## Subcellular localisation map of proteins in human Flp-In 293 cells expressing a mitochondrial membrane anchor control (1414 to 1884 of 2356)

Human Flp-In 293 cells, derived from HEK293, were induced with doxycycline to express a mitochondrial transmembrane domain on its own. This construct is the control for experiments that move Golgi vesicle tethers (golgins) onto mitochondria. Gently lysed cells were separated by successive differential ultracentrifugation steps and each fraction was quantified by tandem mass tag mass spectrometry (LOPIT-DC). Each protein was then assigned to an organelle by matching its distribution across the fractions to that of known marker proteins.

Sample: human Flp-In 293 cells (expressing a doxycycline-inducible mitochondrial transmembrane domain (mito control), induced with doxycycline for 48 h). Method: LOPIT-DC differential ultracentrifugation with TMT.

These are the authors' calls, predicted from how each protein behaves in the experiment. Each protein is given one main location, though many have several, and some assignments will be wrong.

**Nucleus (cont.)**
gene,note
ATR,
ATRIP,
AURKB,
BACH1,
BAP1,
BCAS2,
BCL9,
BLM,
BLOC1S4,UniProt's location: cytoplasm
BMS1,
BOP1,
BRAP,UniProt's location: cytoplasm
BRCA1,
BRD9,
BRIP1,
BRIX1,
BUD13,
BUD23,
BUD31,
BZW2,UniProt's location: cytoplasm
C18orf21,
C19orf47,
C2orf49,
C8orf33,
C9orf78,
CAAP1,
CACTIN,
CAMSAP2,UniProt's location: cytoplasm and cytoskeleton
CARMIL2,UniProt's location: cytoplasm and cytoskeleton
CBLL1,
CBX4,
CCAR1,UniProt's location: cytoplasm and perinuclear region
CCDC12,
CCDC137,
CCDC59,
CCDC86,
CCDC9,
CCNA2,
CCNB1,
CCNC,
CCNH,
CCNK,
CCNL1,
CDC40,
CDK7,
CDK8,
CDKN2AIP,
CEBPZ,
CELF1,
CELF2,
CENPM,
CENPQ,
CENPU,
CEP170,UniProt's location: cytoplasm and cytoskeleton
CEP85,
CETN2,
CFAP20,
CHD6,
CHMP1B,UniProt's location: cytoplasm and cytosol
CHTF18,
CIZ1,
CKS1B,
CLASP1,
CLASP2,
CLIP1,UniProt's location: cytoplasm and cytoskeleton
CLK3,
CLP1,
CMTR1,
CNBP,
COIL,
CPSF2,
CPSF4,
CREBBP,
CRMP1,UniProt's location: cytoplasm and cytoskeleton
CRNKL1,
CRTC3,
CSNK1A1,
CSNK1E,
CSTF1,
CSTF2,
CSTF2T,
CSTF3,
CTNNBL1,
CUL3,
CWC15,
CWC22,
CWC25,
CWC27,
CWF19L1,
CWF19L2,
CXXC1,
DAXX,
DAZAP1,
DCAF13,
DCUN1D5,
DDX10,
DDX18,
DDX19A,
DDX19B,
DDX21,
DDX24,
DDX27,
DDX31,
DDX39A,
DDX42,
DDX47,
DDX49,
DDX50,
DDX51,
DDX52,
DDX54,
DDX55,
DDX56,
DDX59,
DENR,UniProt's location: cytoplasm
DGCR8,
DHX16,
DHX33,
DHX34,
DHX35,
DHX36,
DHX37,
DHX38,
DHX40,
DHX8,
DIAPH2,UniProt's location: cytoplasm and cytosol
DIS3,
DNAJC17,
DNAJC8,
DNTTIP2,
DOP1A,UniProt's location: Golgi
DROSHA,
DSN1,
DTL,
DYNLL2,UniProt's location: cytoplasm and cytoskeleton
DYNLT1,UniProt's location: Golgi and cytoplasm
EAF1,
ELL,
EME1,
EMG1,
ENGASE,UniProt's location: cytoplasm and cytosol
EP300,
ERCC1,
ERCC2,
ERCC3,
ERCC4,
ERCC5,
ERCC6,
ERI1,
ERI3,
ESCO2,
ESF1,
ESS2,
EXO1,
EXOSC1,
EXOSC10,
EXOSC2,
EXOSC3,
EXOSC4,
EXOSC5,
EXOSC7,
EXOSC9,
FAM111B,
FAM120B,
FAM32A,
FAM76A,
FAM76B,
FBL,
FBXL18,
FBXO11,
FBXO28,
FCF1,
FOXF2,
FRA10AC1,
FSAF1,
FSD1,
FTSJ3,
FUBP1,
FUBP3,
GMNN,
GNL2,
GNL3L,
GNPNAT1,UniProt's location: Golgi and endosome membrane
GON4L,
GPKOW,
GPS2,
GRWD1,
GSE1,
GTF2E1,
GTF2E2,
GTF2H1,
GTF2H2,
GTF2H3,
GTF2H4,
GTF3C1,
GTF3C3,
GTF3C4,
GTF3C5,
GTPBP4,
GTSE1,UniProt's location: cytoplasm and cytoskeleton
HAUS3,UniProt's location: cytoplasm and cytoskeleton
HAUS6,UniProt's location: cytoplasm and cytoskeleton
HAUS7,UniProt's location: cytoplasm and cytoskeleton
HAUS8,UniProt's location: cytoplasm and cytoskeleton
HBS1L,UniProt's location: cytoplasm
HDAC3,
HEATR1,
HELLS,
HLTF,
HMG20A,
HNRNPA0,
HNRNPC,
HNRNPDL,
HNRNPLL,
HNRNPM,
ICE2,
IFRD2,
IK,
ILKAP,UniProt's location: cytoplasm
IMP3,
IMP4,
INO80B,
INPPL1,
INTS11,
INTS12,
INTS13,
INTS14,
INTS2,
INTS3,
INTS7,
INTS8,
INTS9,
IRF2BP1,
IRF2BP2,
IRF2BPL,
ISG20L2,
ISY1,
JADE3,
JMJD1C,
JPT2,
KAT2A,
KAT7,
KAT8,
KATNB1,UniProt's location: cytoplasm and cytoskeleton
KBTBD11,
KDM1A,
KDM3A,
KDM3B,
KHDC4,
KHDRBS3,
KIF18A,
KIF1C,UniProt's location: cytoplasm and cytoskeleton
KIF20A,UniProt's location: Golgi and cytoplasm
KIF2A,UniProt's location: cytoplasm and cytoskeleton
KIF2C,
KIN,
KLF16,
KLHL7,
KNSTRN,
KRI1,
KRR1,
LANCL1,UniProt's location: cytoplasm and cell membrane
LAS1L,
LDB1,
LENG1,
LENG8,
LIN28B,
LIX1L,
LSM2,
LTN1,UniProt's location: cytoplasm and cytosol
MAGOHB,
MAK16,
MAP1A,UniProt's location: cytoplasm and cytoskeleton
MAP2,UniProt's location: cytoplasm and cytoskeleton
MAP2K3,
MAP4K5,UniProt's location: cytoplasm
MAPT,UniProt's location: cytoplasm and cytosol
MBNL1,
MCM10,
MCM3,
MCM3AP,
MCM8,
MCM9,
MCRS1,
MCTS1,UniProt's location: cytoplasm
MDN1,
MED12,
MED15,
MED20,
MED22,
MED23,
MED27,
MED29,
MED30,
MED4,
MEN1,
MEPCE,
MKRN2,
MLLT3,
MNAT1,
MORC4,
MORF4L1,
MORF4L2,
MPHOSPH10,
MPHOSPH6,
MRE11,
MRFAP1,
MRTFB,
MTREX,
MYEF2,
NABP2,
NARF,
NAT10,
NCAPD3,
NCAPG2,
NCAPH2,
NCBP1,
NCBP2,
NCBP3,
NCOA6,
NCOR1,
NCOR2,
NDC80,
NEK6,
NELFB,
NEPRO,
NGDN,
NHP2,
NIFK,
NIP7,
NKAP,
NKAPD1,
NKRF,
NKTR,UniProt's location: cell membrane
NLE1,
NMNAT1,
NOC2L,
NOC3L,
NOC4L,
NOL10,
NOL11,
NOL6,
NOL7,
NOL8,
NOL9,
NOM1,
NOP14,
NOP16,
NOP53,
NOP56,
NOP58,
NOSIP,
NRDE2,
NSA2,
NSL1,
NTHL1,
NUDT16L1,
NUF2,
NUFIP1,
NUP188,
NUP42,
NVL,
NXF1,
NXT1,
OGT,
ORC4,
PABPN1,
PAK1IP1,
PARG,
PARN,
PARP12,
PATL1,
PAXBP1,
PAXIP1,
PCF11,
PCGF3,
PCGF5,
PCID2,
PCIF1,
PCNP,
PDCD11,
PDS5A,
PELP1,
PES1,
PFKFB3,
PHF10,
PHF23,
PHF5A,
PHF6,
PINX1,
PLK1,
PLRG1,
PMF1,
PMS1,
PNN,
POLB,
POLR1A,
POLR1B,
POLR1E,
POLR1F,
POLR1G,
PPAN,
PPHLN1,
PPIE,
PPIG,
PPIH,
PPIL1,
PPIL2,
PPIL3,
PPIP5K2,UniProt's location: cytoplasm and cytosol
PPP1R8,
PPWD1,
PQBP1,
PRCC,
PRKRIP1,
PRP4K,
PRPF18,
PRPF3,
PRPF4,
PRR14L,
PRR3,
PTBP2,
PUM3,
PWP1,
PWP2,
QKI,
RAD50,
RADX,
RAE1,
RB1,
RBBP6,
RBFOX2,
RBM12B,
RBM15,
RBM15B,
RBM19,
RBM20,
RBM22,
RBM23,
RBM26,
RBM27,
RBM28,
RBM33,
RBM34,
RBM4,
RBM45,
RBM47,
RBM6,
RBM7,
RCL1,
RCOR1,
RCOR3,
RECQL,
RECQL5,
REXO1,
REXO4,
RFC3,
RFC4,
RFC5,
RIOX2,
RLIM,
RNASEL,UniProt's location: cytoplasm and mitochondrion
RNF113A,
RNF20,
RNF25,UniProt's location: cytoplasm
RNF40,
RNGTT,
RNPC3,
RPF1,
RPF2,
RPL7L1,